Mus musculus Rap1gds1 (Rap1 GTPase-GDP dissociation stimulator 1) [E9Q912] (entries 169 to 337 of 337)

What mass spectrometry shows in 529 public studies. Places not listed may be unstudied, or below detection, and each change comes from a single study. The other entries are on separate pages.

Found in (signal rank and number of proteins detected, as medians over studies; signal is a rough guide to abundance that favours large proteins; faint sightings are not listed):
- gastrocnemius muscle  rank 1700 of 3800 (4 studies, 1100 to 2400)
- hepatoma cells  rank 2600 of 8600 (1 study)
- visceral adipose tissue  rank 2200 of 6300 (2 studies, 2000 to 2500)
- mesangial cells  rank 1700 of 3500 (1 study)
- glomerular endothelial cells  rank 1800 of 4000 (1 study)
- pancreatic cancer cells  rank 2400 of 7100 (1 study)
- cardiac outflow tract  rank 2300 of 6200 (1 study)
- neuroblastoma tumor  rank 2700 of 8200 (2 studies, 2500 to 2900)
- left atrium  rank 2200 of 5500 (1 study)
- kidney  rank 2300 of 6000 (9 studies, middle half 1800 to 2400)
- Hepa 1-6 cells  rank 2600 of 7800 (1 study)
- kidney tubules  rank 2300 of 6100 (2 studies, 1800 to 2900)
- epididymal white adipose tissue  rank 2500 of 6700 (2 studies, 2400 to 2500)
- intestine  rank 2700 of 7800 (2 studies, 2300 to 3000)
- retinal progenitor cells  rank 2100 of 4700 (1 study)
- back skin  rank 1800 of 3600 (1 study)
- hematopoietic progenitor cells  rank 2500 of 6600 (1 study)
- forepaw  rank 1800 of 3500 (1 study)
- pancreatic epithelial cells  rank 2300 of 5400 (1 study)
- Pfa1 cells  rank 2000 of 4100 (1 study)
- E0771 cells  rank 2400 of 6000 (1 study)
- mIMCD-3 cells  rank 2100 of 4700 (1 study)
- bone marrow monocytes  rank 2000 of 4100 (1 study)
- testis  rank 2700 of 7200 (5 studies, 140 to 4500)
- right ventricle  rank 2200 of 4900 (3 studies, 850 to 2400)
- spermatogonia  rank 2200 of 4600 (1 study)
- brown adipose tissue  rank 2300 of 4600 (7 studies, 1500 to 2600)
- preMegE bone marrow progenitors  rank 2200 of 4200 (1 study)
- submandibular gland  rank 2100 of 3900 (1 study)
- small intestine  rank 2600 of 6000 (2 studies, 1800 to 3400)
- heart  rank 2300 of 4800 (16 studies, middle half 2000 to 2600)
- small intestine epithelium  rank 2400 of 4900 (1 study)
- intestinal epithelial cells  rank 2900 of 7300 (1 study)
- preCFU-E bone marrow progenitors  rank 2300 of 4400 (1 study)
- forearm bone  rank 2800 of 6400 (1 study)
- aorta  rank 2300 of 4400 (3 studies, 1800 to 2500)
- reprogrammed hepatocytes  rank 2200 of 3800 (1 study)
- liver  rank 2600 of 5700 (39 studies, middle half 2300 to 3000)
- cerebrospinal fluid  rank 1900 of 2800 (1 study)
- gastric epithelial cells  rank 2300 of 4400 (1 study)
- AML12 cells  rank 2300 of 4100 (3 studies, 2000 to 2600)
- MIN6 cells  rank 3300 of 8300 (1 study)
- muscle stem cells  rank 3000 of 6900 (1 study)
- sublingual gland  rank 2300 of 3900 (1 study)
- left ventricle  rank 2500 of 4900 (4 studies, 890 to 2800)
- tibialis anterior muscle  rank 2000 of 3000 (1 study)
- pancreas  rank 3300 of 7900 (1 study)
- induced regulatory T cells  rank 2300 of 3800 (1 study)
- femur  rank 3000 of 6200 (1 study)
- IMG microglial cells  rank 3300 of 7700 (2 studies)
- pelvis  rank 3000 of 6100 (1 study)
- liver-recruited macrophages  rank 2600 of 4600 (1 study)
- fetal liver HSPCs  rank 2400 of 3800 (1 study)
- embryonic stem cells  rank 2700 of 4800 (10 studies, middle half 2500 to 3000)
- calvaria  rank 2600 of 4600 (1 study)
- primary myoblasts  rank 2800 of 5000 (2 studies, 2500 to 3000)
- glomerulus  rank 2900 of 5300 (2 studies, 1500 to 4300)
- kidney medullary cells  rank 2600 of 4200 (1 study)
- mast cells  rank 3200 of 6600 (1 study)
- Hoxb8-derived neutrophils  rank 2500 of 3900 (1 study)
- primary hepatocytes  rank 2900 of 4900 (2 studies, 2600 to 3200)
- lineage-negative bone marrow cells  rank 2600 of 4000 (1 study)
- gastruloids  rank 3000 of 5000 (1 study)
- Hoxb8 progenitor cells  rank 2900 of 4800 (1 study)
- blood myeloid cells  rank 3300 of 6000 (1 study)
- blastocyst  rank 3200 of 5200 (2 studies, 2600 to 3800)
- cancer-associated fibroblasts  rank 3500 of 5500 (1 study)
- pancreatic islets  rank 4000 of 7000 (2 studies, 2100 to 5900)
- pluripotent stem cells  rank 4300 of 7000 (1 study)
- mammary xenograft tumor (Homo sapiens with Mus musculus)  rank 4700 of 8100 (1 study)

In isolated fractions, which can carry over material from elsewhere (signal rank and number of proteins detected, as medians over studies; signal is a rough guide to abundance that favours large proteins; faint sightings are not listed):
- cerebral cortex, cytosol  rank 120 of 8200 (1 study)
- hippocampus, cytosol  rank 150 of 7800 (1 study)
- cerebral cortex, synaptoneurosomes  rank 270 of 8600 (1 study)
- brain, synaptic vesicles  rank 170 of 3100 (1 study)
- cerebral cortex, synaptosomes  rank 290 of 6400 (2 studies, 270 to 310)
- brain, synaptoneurosomes  rank 290 of 4300 (1 study)
- hippocampus, soluble fraction  rank 190 of 1500 (1 study)
- striatum, synaptosomes  rank 510 of 7800 (1 study)
- brain, extracellular vesicles  rank 260 of 1600 (4 studies, 210 to 940)
- embryonic fibroblasts, cytoplasm  rank 290 of 2000 (1 study)
- hippocampus, synaptosomes  rank 500 of 3900 (4 studies, 290 to 740)
- brain, mitochondria  rank 440 of 2700 (2 studies, 430 to 450)
- spinal cord, insoluble fraction  rank 580 of 3800 (1 study)
- hippocampus, P2 membrane fraction  rank 520 of 2900 (1 study)
- brain and spinal cord, myelin  rank 680 of 4400 (1 study)
- synaptosomes  rank 420 of 1600 (1 study)
- C2C12 cells, cytoplasm  rank 940 of 6900 (1 study)
- primary myoblasts, cytoplasm  rank 730 of 3800 (1 study)
- inferior colliculus, synaptosome-enriched P2 fraction  rank 810 of 4700 (1 study)
- pancreatic cancer cells, culture medium  rank 640 of 2800 (1 study)
- lung, extracellular vesicles  rank 720 of 2600 (1 study)
- gastrocnemius muscle, soluble fraction  rank 980 of 4300 (1 study)
- small intestinal epithelial cells, cytosol  rank 1100 of 4900 (1 study)
- bone marrow, membranes  rank 1500 of 8500 (1 study)
- bone marrow, cytoplasm  rank 1600 of 7300 (1 study)
- mesothelial cells, cytosol  rank 1200 of 4200 (1 study)
- lung, nuclear extract  rank 1600 of 7400 (1 study)
- gonadal white adipocytes, culture medium  rank 1600 of 6900 (1 study)

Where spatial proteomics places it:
- actin-binding proteins  cortical neurons

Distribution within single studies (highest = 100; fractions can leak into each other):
- 8-cell embryo 100, 4-cell embryo 81, metaphase II oocytes 72, morula 71, down to blastocyst 11
- right atrium 100, left atrium 77, right ventricle 64, left ventricle 39
- brain 100, liver 16, kidney 15
- late 2-cell embryo 100, 4-cell embryo 98, 8-cell embryo 96, MII oocytes 90, down to blastocyst 42
- microglia 100, cultured microglia 99, BV-2 cells 27
- brain 100, spleen 17, lung 14, stomach 13, down to liver 6
- sciatic nerve 100, dorsal spinal cord 47, dorsal root ganglion 34, paw skin 7
- fractions of 4T1 cells: large extracellular vesicles 100, blebbisomes 88, 2800 g pellet 73, small extracellular vesicles 52, down to motile vesicles 24

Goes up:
- brain of C57BL/6J mice; 4 weeks vs 1 week of age: 1.7-fold (n=9)
- C2C12 mouse myotubes; sorafenib vs DMSO: 1.7-fold (n=3)
- cerebellum of adult mice; insulin glargine vs vehicle, in Atm knockout: 1.6-fold (n=3)
- isolated colonic epithelial cells of mice; Citrobacter rodentium infection (14 days) vs uninfected, in Dhps floxed mice: quantified only in floxed infected (n=4)
- mouse embryonic stem cells (E14TG2a) differentiated towards epiblast-like cells; 72 h of epiblast-like cell induction vs untreated: 2.3-fold (n=4)
- mouse E14Tg2a embryonic stem cells; 2iL to serum/LIF for 7 days vs 2iL: 1.6-fold (n=3)
- mouse embryonic stem cell-derived gastruloids; 72 h vs 0 h: 1.8-fold (n=3)
- mouse embryonic stem cell-derived gastruloids; 96 h vs 0 h: 2.3-fold (n=3)
- mouse embryonic stem cell-derived gastruloids; 120 h vs 0 h: 2.4-fold (n=3)
- kidney of adult mice; unilateral ureteral obstruction vs sham operation: 6.7-fold (n=5)
- liver of BALB/c nude mice; SEKI melanoma xenograft cachexia vs tumour-free controls, males: 1.3-fold (n=2)
- cytoplasmic fraction of livers from 3-month-old C57BL/6 mice; hepatocyte-specific Atg7 knockout vs control: 2-fold
- mouse MIN6 pancreatic beta-cells; Tmed6 knockdown vs control: 1.6-fold (n=4)
- neocortex lysate of CD-1 mice; P0 vs E17: 1.7-fold (n=3)
- oocytes isolated from mouse ovaries; postnatal day 5 vs day 2: 1.5-fold (n=6)
- pancreatic islets of female mice; beta-cell Vps41 knockout vs floxed control: 1.6-fold (n=3)

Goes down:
- primary B cells from mouse lymph nodes, activated in culture; LPS + IL-4 stimulation vs naive: 1.7-fold (n=3)
- primary B cells from mouse lymph nodes; activated vs naive: 1.7-fold (n=3)
- CD19+ B cells sorted from lymph nodes of adult C57BL/6 mice; LPS and IL-4 (24 h) vs naive: 1.7-fold (n=3)
- B cells purified from lymph nodes of adult C57BL/6 mice; anti-CD40 + IL-4 (40 h) vs naive: 1.7-fold (n=3)
- B cells purified from lymph nodes of adult C57BL/6 mice; anti-IgM (40 h) vs naive: 1.6-fold (n=3)
- B cells purified from lymph nodes of adult C57BL/6 mice; anti-IgM + anti-CD40 (40 h) vs naive: 1.7-fold (n=3)
- B cells purified from lymph nodes of adult C57BL/6 mice; anti-IgM + anti-CD40 + IL-4 (40 h) vs naive: 1.6-fold (n=3)
- B cells purified from lymph nodes of adult C57BL/6 mice; anti-IgM + IL-4 (40 h) vs naive: 2-fold (n=3)
- brain of mice; aged vs postnatal day 25: 2.4-fold (n=3)
- anti-CD3-activated CD8 T cells from spleens of OT-I/Cas9 mice, expanded in culture; Tmed10 knockout vs non-targeting control sgRNA: 1.5-fold (n=6)
- decellularized extracellular matrix of colon from mice; DSS colitis day 80 vs healthy: 2.2-fold (n=5)
- EpCAM+ colonic epithelial cells sorted from distal colon of C57BL/6 mice; wild-type C. rodentium-attached cells (6 dpi) vs uninfected: 1.7-fold (n=3)
- EpCAM+ colonic epithelial cells sorted from distal colon of C57BL/6 mice; CRM12 C. rodentium-attached cells (6 dpi) vs uninfected: 1.9-fold (n=3)
- EpCAM+ colonic epithelial cells sorted from distal colon of C57BL/6 mice; C. rodentium-attached vs non-attached cells, CRM12 infection at 6 dpi: 1.3-fold (n=3)
- cultured mouse cells with mutant ZNG1 vs cultured mouse cells with wild-type ZNG1; ZNG1 mutant vs wild type, both with Beng50: 1.7-fold (n=4)
- mouse embryonic fibroblasts and early iPSC colonies during reprogramming with Yamanaka factors; CYLD-deficient vs wild-type, day 4 of reprogramming: 1.6-fold (n=3)
- intestinal epithelial cells isolated from the colon of mice; wild-type Citrobacter rodentium infection vs uninfected: 1.4-fold (n=2)
- mouse MH22a hepatoma cells; tirapazamine-resistant subline (kept in 5 µM tirapazamine) vs parental line: 1.4-fold (n=3)

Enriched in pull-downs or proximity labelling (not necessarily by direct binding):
- streptavidin pull-downs of V5-FZD4-BioID from mouse bEnd.3 brain endothelial cells vs streptavidin pull-downs of GFP-BioID from mouse bEnd.3 brain endothelial cells; FZD4-BioID pull-down vs GFP-BioID pull-down: 2.9-fold (n=2)
- Strep-Tactin pull-downs from short-term expanded primary CD4+ T cells of mice; CD5-OST pull-down vs wild-type control pull-down, anti-CD3 and anti-CD4 stimulation for 30 s: 17-fold (n=3)
- Strep-Tactin pull-downs from short-term expanded primary CD4+ T cells of mice; CD5-OST pull-down vs wild-type control pull-down, anti-CD3 and anti-CD4 stimulation for 120 s: 8-fold (n=3)
- Strep-Tactin pull-downs from short-term expanded primary CD4+ T cells of mice; CD5-OST pull-down vs wild-type control pull-down, anti-CD3 and anti-CD4 stimulation for 300 s: 8.2-fold (n=3)
- Strep-Tactin pull-downs from short-term expanded primary CD4+ T cells of mice; CD5-OST pull-down vs wild-type control pull-down, pervanadate for 300 s: 12-fold (n=3)
- streptavidin pull-downs of biotin-tetrazine clicked proteins from mouse DC2.4 dendritic cells; 10 µM sterculic acid vs vehicle, no LPS: 3.6-fold (n=3)
- streptavidin pull-downs of biotin-tetrazine clicked proteins from mouse DC2.4 dendritic cells; 10 µM sterculic acid vs vehicle, both after 100 ng/mL LPS for 24 h: 3.8-fold (n=3)
- anti-HA lysosome immunoprecipitates from mouse Neuro-2a neuroblastoma cells; TMEM192-3xHA anti-HA LysoIP vs untagged background, cells expressing human APOE3: 13-fold (n=3)

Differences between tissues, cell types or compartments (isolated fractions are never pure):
- extracellular vesicles from mouse 4T1 breast cancer cells; MoVes vs small EVs: 1.9-fold lower (n=3)
- extracellular vesicles from mouse 4T1 breast cancer cells; MoVes vs large EVs: 4.7-fold lower (n=3)
- Mus musculus; brain capillary fraction vs whole brain lysate: 9.6-fold lower (n=4)
- Mus musculus; isolated brain endothelial cells vs full brain tissue: 6.9-fold lower (n=4)
- Mus musculus; cerebellum vs frontal cortex: 1.6-fold lower (n=8)
- FACS-sorted cells from mouse embryonic stem cell-derived gastruloids; BFP-positive vs reporter-negative cells: 2.6-fold lower (n=3)
- Mus musculus; kidney vs brain: 6.6-fold lower (n=2)
- Mus musculus; kidney vs brain: 6.7-fold lower (n=2)
- Mus musculus nuclear extract; kidney vs liver, ZT4: 2-fold higher (n=3)
- Mus musculus nuclear extract; kidney vs liver, ZT7: 2.7-fold higher (n=3)
- heart tissue of mice; left atrium vs left ventricle: 1.9-fold higher (n=3)
- Mus musculus; liver vs brain: 6.3-fold lower (n=2)
- Mus musculus; liver vs brain: 6.4-fold lower (n=2)
- Mus musculus nuclear extract; lung vs liver, ZT7: 3.7-fold higher (n=3)
- Mus musculus nuclear extract; lung vs liver, ZT10: 2-fold higher (n=3)
- Mus musculus; pDC vs cDC2: 2.2-fold lower (n=4)

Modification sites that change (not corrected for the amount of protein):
- S597 phosphorylation (E9Q912): hippocampus of adult male C57BL/6N mice; pilocarpine-induced status epilepticus vs mock treatment, both 4 h after, diazepam given to both: 2.4-fold higher (n=4)
- S597 phosphorylation (E9Q912): hippocampus of adult male C57BL/6N mice; pilocarpine-induced status epilepticus vs mock treatment, both 24 h after, diazepam given to both: 1.4-fold higher (n=4)
- S597 phosphorylation (E9Q912): quiescent primary lung fibroblasts from mice, grown to confluence in culture; 32 °C vs 37 °C, both in 350 mOsm/l medium: 1.7-fold lower (n=2)